**TOL5 (TOM1-like protein 5), Arabidopsis thaliana**

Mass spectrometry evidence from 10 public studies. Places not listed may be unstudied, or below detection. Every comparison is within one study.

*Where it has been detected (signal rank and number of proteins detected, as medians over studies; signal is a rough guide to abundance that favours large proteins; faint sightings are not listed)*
* whole plant | rank 3600 of 10000 (1 study)
* seedling | rank 2800 of 5800 (3 studies, 2700 to 4000)
* seed | rank 4200 of 7800 (1 study)

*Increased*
* Cvi-0 vs Col-0, imbibed seeds, polysomal fraction [seeds of Arabidopsis thaliana accession Cvi-0 vs seeds of Arabidopsis thaliana accession Col-0]: 2.7× (n=3)

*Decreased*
* imbibed (48 h) vs freshly harvested seeds, polysomal fraction [seeds of Arabidopsis thaliana accession Col-0]: 5.8× (n=3)
* 72 h white light vs 0 h (etiolated) [whole seedlings of Arabidopsis thaliana Col-0 grown 3 days in the dark]: 2.1× (n=3)
* 96 h white light vs 0 h (etiolated) [whole seedlings of Arabidopsis thaliana Col-0 grown 3 days in the dark]: 4× (n=3)
* nitrogen starvation vs control with nitrogen, in atg7 knockout [Arabidopsis thaliana plants]: 3.7× (n=4)
* nitrogen starvation vs control with nitrogen, in atg8 nine-gene mutant [Arabidopsis thaliana plants]: quantified only in atg8 control (n=4)

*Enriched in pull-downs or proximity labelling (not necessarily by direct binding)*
* CASP1-TurboID vs cytosolic TurboID [streptavidin pull-downs from roots of Arabidopsis thaliana seedlings fed biotin]: quantified only in CASP1-TurboID (n=3)
* CASP1-TurboID vs plasma membrane TurboID (SYP122) [streptavidin pull-downs from roots of Arabidopsis thaliana seedlings fed biotin]: quantified only in CASP1-TurboID (n=3)

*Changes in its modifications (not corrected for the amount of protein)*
* S178 and/or S182 phosphorylation (Q9FFQ0): phosphate vs phosphate-starved [Arabidopsis thaliana suspension cell cultures]: 3.6× higher (n=4)
* S389 and/or S391 phosphorylation (Q9FFQ0): phosphate vs phosphate-starved [Arabidopsis thaliana suspension cell cultures]: 2.1× higher (n=4)
* S429 and/or S432 phosphorylation (Q9FFQ0): phosphite vs phosphate-starved [Arabidopsis thaliana suspension cell cultures]: 3.1× higher (n=3)